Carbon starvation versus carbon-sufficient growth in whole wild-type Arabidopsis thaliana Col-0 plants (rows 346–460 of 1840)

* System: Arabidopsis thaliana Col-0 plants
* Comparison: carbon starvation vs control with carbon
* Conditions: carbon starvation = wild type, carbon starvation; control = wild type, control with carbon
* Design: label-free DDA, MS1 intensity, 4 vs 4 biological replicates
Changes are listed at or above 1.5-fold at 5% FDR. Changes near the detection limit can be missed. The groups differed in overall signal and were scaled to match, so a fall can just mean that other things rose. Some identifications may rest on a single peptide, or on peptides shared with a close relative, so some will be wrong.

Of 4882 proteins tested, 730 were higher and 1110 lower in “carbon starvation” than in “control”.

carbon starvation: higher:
* AGT3, Alanine--glyoxylate aminotransferase 2 homolog 2, mitochondrial  3.5x, 4/4 agree
* ENGASE1, Cytosolic endo-beta-N-acetylglucosaminidase 1  3.5x, 4/4 agree
* GLP10, Germin-like protein subfamily 2 member 4  3.5x, 4/4 agree
* ALEU, Thiol protease aleurain  3.4x, 4/4 agree
* AT1G20225.1  3.4x, 4/4 agree
* At5g18630, Alpha/beta-Hydrolases superfamily protein  3.4x, 4/4 agree
* MAPDA, N6-mAMP deaminase  3.4x, 4/4 agree
* GASA1, Gibberellin-regulated protein 1  3.3x, 4/4 agree
* RDL2, Probable cysteine protease RDL2  3.3x, 4/4 agree
* PDF2.3, Defensin-like protein 1  3.3x, 4/4 agree
* FUC1, Alpha-L-fucosidase 1  3.3x, 4/4 agree
* At4g01897, At4g01897  3.3x, 4/4 agree
* At5g24490, 30S ribosomal protein  3.2x, 4/4 agree
* TET8, Tetraspanin-8  3.2x, 4/4 agree
* GASA7, Gibberellin-regulated protein 7  3.2x, 4/4 agree
* PERK1, Proline-rich receptor-like protein kinase PERK1  3.2x, 4/4 agree
* LIGB, Extradiol ring-cleavage dioxygenase  3.2x, 4/4 agree
* PLDGAMMA1, Phospholipase D gamma 1  3.2x, 4/4 agree
* LCMT1, Leucine carboxyl methyltransferase 1 homolog  3.2x, 4/4 agree
* At1g45015, MD-2-related lipid recognition domain-containing protein  3.1x, 4/4 agree
* RGTB2, Geranylgeranyl transferase type-2 subunit beta 2  3.1x, 4/4 agree
* CRY2, Cryptochrome-2  3.1x, 4/4 agree
* DHNAT1, 1,4-dihydroxy-2-naphthoyl-CoA thioesterase 1  3.1x, 4/4 agree
* AAE17, Probable acyl-activating enzyme 17, peroxisomal  3x, 4/4 agree
* D14, Strigolactone esterase D14  3x, 4/4 agree
* At1g26320, Zinc-binding dehydrogenase family protein  3x, 4/4 agree
* PER12, Peroxidase 12  3x, 4/4 agree
* BXL1, Beta-D-xylosidase 1  3x, 4/4 agree
* At2g16940, CC1- LIKE SPLICING FACTOR  3x, 4/4 agree
* REP, Rab escort protein 1  3x, 4/4 agree
* PAP12, Fe(3+)-Zn(2+) purple acid phosphatase 12  3x, 4/4 agree
* AT5G11720.1, alpha-glucosidase  2.9x, 4/4 agree
* At4g33720, Pathogenesis-related protein 1  2.9x, 4/4 agree
* HMT3, Homocysteine S-methyltransferase 3  2.9x, 4/4 agree
* JOX2, Jasmonate-induced oxygenase 2  2.9x, 4/4 agree
* TINY, Ethylene-responsive transcription factor TINY  2.9x, 4/4 agree
* At3g51330, Eukaryotic aspartyl protease family protein  2.9x, 4/4 agree
* XK1, D-ribulose kinase  2.9x, 4/4 agree
* AT3G18035.1  2.9x, 4/4 agree
* CLC-A, Chloride channel protein CLC-a  2.8x, 4/4 agree
* APXT, L-ascorbate peroxidase T, chloroplastic  2.8x, 4/4 agree
* At1g18270, Ketose-bisphosphate aldolase class-II family protein  2.8x, 4/4 agree
* At1g56220, Dormancy-associated protein homolog 3  2.8x, 4/4 agree
* CHI-B, Basic endochitinase B  2.8x, 4/4 agree
* At3g19990, Uncharacterized protein At3g19990  2.8x, 4/4 agree
* HTR4, Histone H3.3  2.8x, 4/4 agree
* SBT1.4, Subtilisin-like protease SBT1.4  2.8x, 4/4 agree
* LTPG1, Non-specific lipid transfer protein GPI-anchored 1  2.8x, 4/4 agree
* ACA10, Calcium-transporting ATPase 10, plasma membrane-type  2.7x, 4/4 agree
* At1g68330, At1g68330  2.7x, 4/4 agree
* At5g23400, (thale cress) hypothetical protein  2.7x, 4/4 agree
* At4g20830, Berberine bridge enzyme-like 19  2.7x, 4/4 agree
* GDH1, Glutamate dehydrogenase 1  2.7x, 4/4 agree
* PABN1, Polyadenylate-binding protein 1  2.7x, 4/4 agree
* AT3G23760.1, Transferring glycosyl group transferase  2.7x, 4/4 agree
* At1g78040, Pollen Ole e 1 allergen and extensin family protein  2.7x, 4/4 agree
* PME41, Probable pectinesterase/pectinesterase inhibitor 41  2.7x, 4/4 agree
* At2g14850, AT2G14850 protein  2.7x, 4/4 agree

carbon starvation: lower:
* PSB27-1, Photosystem II repair protein PSB27-H1, chloroplastic  5.1x, 4/4 agree
* At1g05720, Selenoprotein F  5.1x, 4/4 agree
* GGR, Heterodimeric geranylgeranyl pyrophosphate synthase small subunit, chloroplastic  5.1x, 4/4 agree
* CYP51G1, Sterol 14-demethylase  5.1x, 3/3 agree
* SUC1, Sucrose transport protein SUC1  5.1x, 4/4 agree
* CPFTSY, Cell division protein FtsY homolog, chloroplastic  4.9x, 4/4 agree
* NAS1, Nicotianamine synthase 1  4.9x, 4/4 agree
* At1g22410, Phospho-2-dehydro-3-deoxyheptonate aldolase  4.8x, 4/4 agree
* PSAE1, Photosystem I reaction center subunit IV A, chloroplastic  4.8x, 4/4 agree
* ALDH22A1, Aldehyde dehydrogenase 22A1  4.8x, 4/4 agree
* HIT4, Protein HEAT INTOLERANT 4  4.8x, 2/2 agree
* At3g05500, REF/SRPP-like protein At3g05500  4.8x, 4/4 agree
* SPP, Stromal processing peptidase, chloroplastic  4.8x, 4/4 agree
* At3g18390, embryo defective 1865  4.7x, 4/4 agree
* UGD1, UDP-glucose 6-dehydrogenase 1  4.7x, 4/4 agree
* IPS3, Probable inositol 3-phosphate synthase isozyme 3  4.7x, 4/4 agree
* At1g27430, GYF domain-containing protein  4.7x, 4/4 agree
* At4g26370, Antitermination NusB domain-containing protein  4.7x, 3/3 agree
* SMT1, Cycloartenol-C-24-methyltransferase  4.7x, 4/4 agree
* At2g44260, DUF946 family protein (DUF946)  4.7x, 4/4 agree
* At2g40730, cytoplasmic tRNA export protein  4.7x, 4/4 agree
* At1g04850, UBA domain-containing protein  4.6x, 4/4 agree
* CESA3, Cellulose synthase A catalytic subunit 3 [UDP-forming]  4.6x, 4/4 agree
* MENB, 1,4-dihydroxy-2-naphthoyl-CoA synthase, peroxisomal  4.6x, 3/3 agree
* LCY1, Lycopene beta cyclase, chloroplastic  4.6x, 4/4 agree
* JAL20, Jacalin-related lectin 20  4.6x, 4/4 agree
* RGGB, RGG repeats nuclear RNA binding protein B  4.6x, 4/4 agree
* FAX1, Protein FATTY ACID EXPORT 1, chloroplastic  4.6x, 4/4 agree
* VIII-1, Myosin-1  4.5x, 4/4 agree
* GWD3, Phosphoglucan, water dikinase, chloroplastic  4.5x, 4/4 agree
* 4CL2, 4-coumarate--CoA ligase 2  4.5x, 4/4 agree
* AGD7, ADP-ribosylation factor GTPase-activating protein AGD7  4.5x, 4/4 agree
* U2A', U2 small nuclear ribonucleoprotein A'  4.5x, 4/4 agree
* PELPK1, Protein PELPK1  4.4x, 2/2 agree
* TIC62, Protein TIC 62, chloroplastic  4.4x, 4/4 agree
* RBG4, Glycine-rich RNA-binding protein 4, mitochondrial  4.4x, 4/4 agree
* PRP19B, Pre-mRNA-processing factor 19 homolog 2  4.4x, 4/4 agree
* At3g46750, Low-temperature-induced protein  4.4x, 4/4 agree
* At1g21850, SKU5 similar 8  4.4x, 4/4 agree
* At4g21660, Spliceosome associated protein-like  4.4x, 3/3 agree
* BCAT4, Methionine aminotransferase BCAT4  4.4x, 4/4 agree
* AT3G04260.1, plastid transcriptionally active 3, PIGMENT DEFECTIVE 324  4.3x, 4/4 agree
* At2g40070, Basic Proline-rich Protein 1  4.3x, 3/3 agree
* At5g46580, Pentatricopeptide repeat-containing protein At5g46580, chloroplastic  4.3x, 4/4 agree
* HCF101, Fe-S cluster assembly factor HCF101, chloroplastic  4.3x, 4/4 agree
* CYTB5-C, Cytochrome B5 isoform C  4.3x, 4/4 agree
* AT4G10750.1  4.2x, 3/3 agree
* TOPP6, Serine/threonine-protein phosphatase PP1 isozyme 6  4.2x, 2/2 agree
* At2g39670, Radical SAM superfamily protein  4.2x, 4/4 agree
* TIM17-2, Mitochondrial import inner membrane translocase subunit TIM17-2  4.2x, 2/2 agree
* RZ1A, Glycine-rich RNA-binding protein RZ1A  4.1x, 4/4 agree
* At1g44835, YbaK/aminoacyl-tRNA synthetase-associated domain-containing protein  4.1x, 4/4 agree
* At1g14650, Probable splicing factor 3A subunit 1  4.1x, 4/4 agree
* NAA25, N-terminal acetyltransferase B complex auxiliary subunit NAA25  4x, 4/4 agree
* At2g45330, embryo defective 1067, 2' tRNA phosphotransferase  4x, 4/4 agree
* At5g64130, (thale cress) hypothetical protein  4x, 4/4 agree
* ADNT1, Mitochondrial adenine nucleotide transporter ADNT1  4x, 4/4 agree